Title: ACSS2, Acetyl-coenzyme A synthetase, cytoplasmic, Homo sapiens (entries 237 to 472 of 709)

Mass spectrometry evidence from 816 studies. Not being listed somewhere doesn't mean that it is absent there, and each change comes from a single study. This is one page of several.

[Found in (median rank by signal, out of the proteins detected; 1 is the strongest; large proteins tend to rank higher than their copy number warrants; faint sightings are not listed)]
• dermal lymphatic endothelial cells: rank 2200 of 4600 (1 study)
• monocyte-derived macrophages: rank 2200 of 4600 (6 studies, 1400 to 2800)
• GSC456 glioblastoma stem cells: rank 2800 of 7000 (1 study)
• fibroblasts (Homo sapiens with Human betaherpesvirus 5): rank 2700 of 6900 (1 study)
• neural stem cells: rank 3000 of 8400 (2 studies, 1200 to 4900)
• nasal epithelium ALI culture (Homo sapiens with Severe acute respiratory syndrome coronavirus 2): rank 2200 of 4300 (1 study)
• mesenchymal stem cells: rank 2800 of 6900 (2 studies, 2600 to 2900)
• myocardium: rank 1800 of 2800 (1 study)
• EBC-1 cells: rank 2800 of 7100 (1 study)
• blood platelets: rank 2000 of 3700 (2 studies, 1900 to 2100)
• cardiac microtissue: rank 1900 of 3300 (1 study)
• Huh1 cells: rank 2600 of 5900 (2 studies, 2300 to 2900)
• MV4-11 cells: rank 2800 of 6700 (5 studies, 1400 to 4000)
• NIH:OVCAR-3 cells: rank 2400 of 4900 (1 study)
• dental pulp stem cells: rank 2200 of 4400 (1 study)
• prefrontal cortex: rank 3100 of 8500 (1 study)
• lung microvascular endothelial cells: rank 2300 of 4600 (1 study)
• cytotrophoblast progenitor cells: rank 1800 of 2900 (1 study)
• KM12 cells: rank 2500 of 5500 (2 studies, 1100 to 4000)
• NCI-H1975 cells: rank 2500 of 5500 (2 studies, 770 to 4300)
• H9 embryonic stem cells: rank 2300 of 4600 (1 study)
• synovial fibroblasts: rank 2600 of 6000 (1 study)
• HFFF-TERT fibroblasts (Homo sapiens with Human betaherpesvirus 5): rank 2800 of 7000 (2 studies, 2200 to 3500)
• peripheral blood mononuclear cells: rank 2700 of 6300 (3 studies, 2500 to 2700)
• macrophages: rank 2100 of 3900 (1 study)
• prostate tumor orthograft (Homo sapiens with Mus musculus): rank 1900 of 3000 (1 study)
• skin: rank 2100 of 3700 (7 studies, 650 to 3200)
• TT cells: rank 3100 of 8100 (1 study)
• SW620 cells: rank 2800 of 6500 (3 studies, 2400 to 4400)
• endothelial cells: rank 2300 of 4300 (1 study)
• THP-1 cells: rank 2700 of 6100 (10 studies, middle half 2200 to 3100)
• RPMI-8226 cells: rank 2700 of 6200 (2 studies, 2600 to 2800)
• honeycomb cyst airway: rank 2100 of 3500 (1 study)
• foreskin fibroblasts: rank 2500 of 5100 (2 studies, 1900 to 3000)
• colorectal adenoma: rank 2500 of 5200 (2 studies, 2000 to 3000)
• MD55A3 cells: rank 3100 of 7700 (1 study)
• bone marrow mesenchymal stem cells: rank 2600 of 5500 (2 studies)
• MIA PaCa-2 cells: rank 2900 of 6800 (5 studies, 2200 to 3900)
• sperm: rank 2500 of 5000 (5 studies, 1100 to 2900)
• THP-1 macrophages: rank 2600 of 5500 (5 studies, 1300 to 4500)
• A431/CCKBR cells: rank 2100 of 3500 (1 study)
• A375R cells: rank 2600 of 5600 (1 study)
• Capan-2 cells: rank 2500 of 4900 (1 study)
• MDA-MB-415 cells: rank 2300 of 4000 (1 study)
• HFFF-TERT fibroblasts: rank 3000 of 6900 (2 studies, 2400 to 3500)
• aortic endothelial cells: rank 2800 of 6100 (2 studies, 1700 to 3900)
• iPSC-derived retinal pigment epithelium: rank 3100 of 7600 (1 study)
• cardiac fibroblasts: rank 2200 of 3900 (1 study)
• HUVEC: rank 3300 of 8500 (3 studies, 3200 to 4300)
• CD34+ hematopoietic stem/progenitor cells: rank 3000 of 7000 (1 study)
• ovarian tumor: rank 3100 of 7300 (3 studies, 3000 to 3100)
• ovarian clear cell carcinoma cells: rank 2800 of 6100 (1 study)
• liver endothelial cells: rank 3300 of 8400 (1 study)
• OECM-1 cells: rank 3000 of 6700 (1 study)
• pancreatic tumor: rank 3300 of 8200 (2 studies, 2600 to 3900)
• NCI-H1568 cells: rank 3100 of 7200 (1 study)
• kidney organoids: rank 2100 of 3500 (1 study)
• T24 cells: rank 3200 of 7700 (2 studies, 2400 to 4000)
• perirhinal cortex: rank 2600 of 4900 (1 study)
• neutrophils: rank 2600 of 5000 (1 study)
• pleura: rank 2700 of 5500 (1 study)
• rectal cancer: rank 2300 of 4000 (1 study)
• fibroblasts: rank 3100 of 7000 (2 studies, 3000 to 3200)
• ovarian carcinoma: rank 2400 of 4400 (1 study)
• U937 cells: rank 2800 of 5700 (4 studies, 2400 to 3700)
• UPMM3 cells: rank 2100 of 3200 (1 study)
• ME-1 cells: rank 2800 of 5800 (1 study)
• fibroblasts (Homo sapiens with Murine respirovirus): rank 3200 of 7300 (1 study)
• LM3 cells: rank 2700 of 5300 (1 study)
• OCI-AML5 cells: rank 2800 of 5900 (1 study)
• embryonic stem cells: rank 3300 of 8000 (4 studies, 2600 to 3700)
• skeletal muscle myotubes: rank 2200 of 3400 (2 studies, 2100 to 2200)
• CD8+ CAR-T cells: rank 3000 of 6400 (1 study)
• 22Rv1 cells: rank 2800 of 5600 (4 studies, 2000 to 3500)
• RKO cells: rank 3100 of 7000 (5 studies, 2600 to 3700)
• LS174T cells: rank 2600 of 4700 (2 studies, 1800 to 3300)
• breast tumor: rank 2600 of 4600 (3 studies, 2300 to 2700)
• DU145 cells: rank 3000 of 6200 (2 studies, 2900 to 3000)
• SK-OV-3 cells: rank 2600 of 4900 (2 studies, 2500 to 2800)
• HMEC-1 cells: rank 2200 of 3300 (1 study)
• low-grade serous ovarian carcinoma cell lines: rank 2800 of 5500 (1 study)
• PNT1A cells: rank 2800 of 5300 (1 study)
• EOL-1 cells: rank 2900 of 5900 (1 study)
• HFFF-TERT fibroblasts (Homo sapiens with human cytomegalovirus): rank 2900 of 5800 (1 study)
• H441 cells: rank 3400 of 7700 (2 studies, 2700 to 4000)
• SUM159PT cells: rank 2900 of 5600 (5 studies, 1600 to 3700)
• blood neutrophils: rank 2400 of 4000 (5 studies, 1300 to 2800)
• BJ-5ta cells: rank 3100 of 6400 (1 study)
• differentiated neural progenitor cells: rank 3000 of 5900 (1 study)
• NB4 cells: rank 2700 of 4900 (2 studies, 1700 to 3700)
• endometrium: rank 2400 of 4000 (1 study)
• HCCLM3 cells: rank 3000 of 5800 (1 study)
• urothelial cells (Homo sapiens with BK polyomavirus): rank 3400 of 7500 (1 study)
• IGROV1 cells: rank 2800 of 5200 (1 study)
• right atrial appendage: rank 2400 of 3900 (1 study)
• tumor pericytes: rank 2900 of 5600 (1 study)
• HaCaT cells (Homo sapiens with Human alphaherpesvirus 1): rank 3000 of 5800 (1 study)
• umbilical vein endothelial cells: rank 2900 of 5500 (4 studies, 1700 to 3200)
• KYSE-270 cells: rank 3600 of 8300 (1 study)
• brainstem: rank 2500 of 4000 (1 study)
• MCF-7 cells: rank 3200 of 6900 (13 studies, middle half 2300 to 3500)
• UT-7 cells: rank 3000 of 5900 (1 study)
• HaCaT cells: rank 3000 of 5800 (5 studies, 690 to 4000)
• bladder cancer cell lines: rank 2700 of 4900 (1 study)
• aortic smooth muscle cells: rank 2900 of 5300 (1 study)
• NALM-6 cells: rank 3600 of 8100 (1 study)
• hESC-derived organoids: rank 3300 of 7200 (1 study)
• HFFF-TERT fibroblasts (Homo sapiens with Vaccinia virus): rank 3300 of 6900 (2 studies, 2900 to 3700)
• entorhinal cortex: rank 2700 of 4800 (1 study)
• hepatic stellate cells: rank 3200 of 6400 (1 study)
• bone marrow mesenchymal stromal cells: rank 3000 of 5800 (1 study)
• iPSC-derived myoblasts: rank 3000 of 5700 (1 study)
• Jurkat cells: rank 3400 of 7500 (3 studies, 2900 to 5700)
• hippocampus: rank 2800 of 5000 (2 studies, 2800 to 2900)
• SeAx cells: rank 2300 of 3500 (1 study)
• urothelial cells: rank 3400 of 7500 (1 study)
• blood: rank 2300 of 3400 (1 study)
• MCF7 and T47D cells: rank 3400 of 7400 (1 study)
• hippocampal graft (Homo sapiens with Mus musculus): rank 3500 of 7600 (1 study)
• pancreatic neuroendocrine neoplasm: rank 3300 of 7000 (1 study)
• glioblastoma cells: rank 3700 of 8700 (2 studies, 2800 to 4700)
• blood outgrowth endothelial cells: rank 3700 of 8300 (1 study)
• A673 cells: rank 3100 of 5900 (2 studies)
• AGS cells: rank 2900 of 5300 (3 studies, 2900 to 3100)
• CD4+ T cells: rank 3500 of 7700 (2 studies, 2600 to 4500)
• leukemic stem/progenitor cells: rank 3600 of 7800 (1 study)
• HCT116 cells: rank 3300 of 6700 (18 studies, middle half 2800 to 4200)
• brain organoids (Homo sapiens with Oropouche virus): rank 3000 of 5200 (1 study)
• lung endothelial cells: rank 3800 of 8500 (1 study)
• OE33 cells: rank 2500 of 3700 (1 study)
• skin tumor: rank 3300 of 6500 (1 study)
• UM-UC-3 cells: rank 3000 of 5200 (1 study)
• brain endothelial cells: rank 3800 of 8500 (1 study)
• induced pluripotent stem cells: rank 3600 of 7800 (11 studies, middle half 2800 to 4400)
• AML cells: rank 3300 of 6300 (2 studies, 3100 to 3400)
• SH-SY5Y cells: rank 3700 of 8000 (10 studies, middle half 3200 to 4700)
• CA1 region of hippocampus: rank 3000 of 5300 (1 study)
• pancreatic stroma: rank 3000 of 5300 (1 study)
• ES-2 cells: rank 2900 of 4800 (1 study)
• pancreatic islets: rank 3200 of 5800 (2 studies, 1700 to 4600)
• NCI-H292 cells: rank 3200 of 6000 (1 study)
• pluripotent stem cell-derived neurons: rank 2700 of 4100 (1 study)
• A549 cells (Homo sapiens with Simian adenovirus Y25 with Severe acute respiratory syndrome coronavirus 2): rank 3300 of 6400 (1 study)
• iPSC-derived astrocytes: rank 3500 of 6900 (3 studies, 2500 to 4400)
• pancreatic cancer cells: rank 3200 of 5900 (2 studies, 2600 to 3800)
• kidney tubules: rank 3000 of 5000 (1 study)
• OCI-AML2 cells: rank 3300 of 6100 (1 study)
• A549 cells: rank 3600 of 7300 (16 studies, middle half 3300 to 4200)
• HPNE cells: rank 3000 of 4900 (1 study)
• giant cell tumor of bone cells: rank 3600 of 7000 (1 study)
• HEL92.1.7 cells: rank 3200 of 5800 (1 study)
• mobilized peripheral blood CD34+ cells: rank 3900 of 8300 (1 study)
• brain: rank 3000 of 4900 (2 studies, 2900 to 3100)
• SU.86.86 cells: rank 3800 of 7900 (1 study)
• Mono-Mac-6 cells: rank 3300 of 6000 (1 study)
• kidney endothelial cells: rank 3900 of 8500 (1 study)
• HMy2.C1R cells: rank 3800 of 7700 (1 study)
• cerebral cortex: rank 3200 of 5600 (3 studies, 2900 to 3300)
• cardiac endothelial cells: rank 3900 of 8400 (1 study)
• HUVEC-CS cells: rank 3300 of 5900 (1 study)
• HEL cells: rank 3200 of 5500 (1 study)
• LGG275 astrocytoma cells: rank 3100 of 5300 (1 study)
• SKOV3-IP1 cells: rank 3400 of 6300 (1 study)
• A549 cells (Homo sapiens with Influenza A virus): rank 4000 of 8800 (2 studies, 3300 to 4800)
• HFF-1 cells: rank 3700 of 7200 (2 studies, 3300 to 4000)
• pericytes: rank 3500 of 6500 (1 study)
• 1321N1 cells: rank 4500 of 11000 (1 study)
• hTERT RPE-1 cells: rank 3800 of 7800 (2 studies, 2900 to 4800)
• SET-2 cells: rank 3400 of 5900 (1 study)
• testis: rank 3300 of 5700 (1 study)
• 143B cells: rank 2900 of 4500 (1 study)
• head and neck squamous cell carcinoma tumor: rank 4200 of 9200 (1 study)
• U251 cells: rank 3600 of 6600 (2 studies, 3400 to 3700)
• HFFF2 cells: rank 3600 of 6700 (1 study)
• U1 cells (Homo sapiens with Human immunodeficiency virus 1): rank 3500 of 6400 (1 study)
• cancer cell lines: rank 3700 of 6900 (2 studies, 3300 to 4100)
• 293T cells (Homo sapiens with Severe acute respiratory syndrome coronavirus 2): rank 3900 of 7600 (1 study)
• 293T cells: rank 3900 of 7600 (1 study)
• PANC-1 cells: rank 3800 of 7500 (4 studies, 2700 to 5600)
• anterior lens capsule: rank 3300 of 5500 (1 study)
• medulloblastoma tumor: rank 4100 of 8300 (1 study)
• coronary artery endothelial cells: rank 3100 of 4800 (1 study)
• HAP1 cells: rank 3800 of 7100 (10 studies, middle half 3100 to 4300)
• DAOY cells: rank 3800 of 7000 (1 study)
• temporal cortex: rank 3100 of 4800 (2 studies, 2500 to 3700)
• tumor: rank 3600 of 6200 (1 study)
• SK-MEL-2 cells: rank 3700 of 6600 (1 study)
• pericytes (Homo sapiens with Human immunodeficiency virus 1 with Severe acute respiratory syndrome coronavirus 2): rank 3600 of 6500 (1 study)
• NCI-H929 cells: rank 4200 of 8500 (1 study)
• HT-1080 cells: rank 4100 of 8200 (3 studies, 3000 to 4400)
• exocrine pancreas: rank 3500 of 5800 (2 studies, 3200 to 3800)
• PLB-985 cells: rank 3500 of 5900 (1 study)
• cultured cancer cells: rank 4200 of 8300 (1 study)
• HL-60 cells: rank 3400 of 5600 (2 studies, 3100 to 3700)
• JHOC-5 cells: rank 3800 of 6900 (2 studies, 3100 to 4600)
• pericytes (Homo sapiens with Severe acute respiratory syndrome coronavirus 2): rank 3700 of 6500 (1 study)
• pluripotent stem cells: rank 3500 of 5600 (1 study)
• exocrine pancreas parenchyma: rank 3500 of 5900 (1 study)
• renal proximal tubular epithelial cells: rank 4000 of 7500 (1 study)
• 2-cell embryo: rank 3600 of 6100 (1 study)
• MM6 cells: rank 3600 of 5900 (1 study)
• urinary bladder: rank 3100 of 4600 (1 study)
• LM2 cells: rank 4000 of 7400 (1 study)
• neural progenitor cells: rank 4000 of 7300 (3 studies, 1800 to 4300)
• AC16 cells: rank 3800 of 6500 (2 studies, 3500 to 4000)
• EA.hy926 cells: rank 4200 of 7900 (2 studies, 2900 to 5400)
• LPS141 cells: rank 3800 of 6600 (1 study)
• osteosarcoma cells: rank 4000 of 7100 (1 study)
• medulloblastoma: rank 4100 of 7700 (2 studies, 4000 to 4300)
• NB1 cells: rank 4300 of 8300 (2 studies, 4100 to 4500)
• renal proximal tubular epithelial cells (Homo sapiens with BK polyomavirus): rank 4100 of 7500 (1 study)
• NCI-H660 cells: rank 4600 of 9500 (1 study)
• peripheral blood leukemia cells: rank 3600 of 5700 (2 studies, 3500 to 3700)
• HFFF2 cells (Homo sapiens with Human betaherpesvirus 5): rank 3900 of 6800 (1 study)
• RCC4 cells: rank 3800 of 6300 (1 study)
• Ewing sarcoma xenograft tumors (Homo sapiens with Mus musculus): rank 3600 of 5600 (1 study)
• HT-29 cells: rank 4400 of 8300 (4 studies, 2300 to 4700)
• A549-ACE2 cells (Homo sapiens with Severe acute respiratory syndrome coronavirus 2): rank 3700 of 6000 (2 studies, 3500 to 3900)
• colon cancer cells: rank 3800 of 6100 (1 study)
• Kasumi-1 cells: rank 3400 of 5000 (2 studies, 2800 to 4100)
• vertebra bone marrow: rank 3600 of 5400 (1 study)
• U2OS cells: rank 4100 of 7000 (8 studies, middle half 3200 to 5100)
• embryoid bodies: rank 4200 of 7200 (1 study)
• DKFZ-BT66 cells: rank 3700 of 5700 (1 study)
• A549-ACE2 cells: rank 3800 of 6000 (2 studies, 3700 to 3900)
• mammary xenograft tumor (Homo sapiens with Mus musculus): rank 4400 of 8100 (1 study)
• HCT-15 cells: rank 3600 of 5400 (1 study)
• T cells: rank 3600 of 5100 (1 study)
• germinal vesicle oocytes: rank 3900 of 6000 (1 study)
• memory T cells: rank 3700 of 5500 (1 study)
• naive T cells: rank 3700 of 5400 (1 study)
• HEK293 cells: rank 4200 of 7200 (16 studies, middle half 3700 to 4900)
• BLM cells: rank 4400 of 7700 (1 study)
• WM239A cells: rank 4300 of 7200 (1 study)
• AML blasts: rank 3800 of 5800 (2 studies, 3300 to 4400)
• KM12C cells: rank 4200 of 6800 (1 study)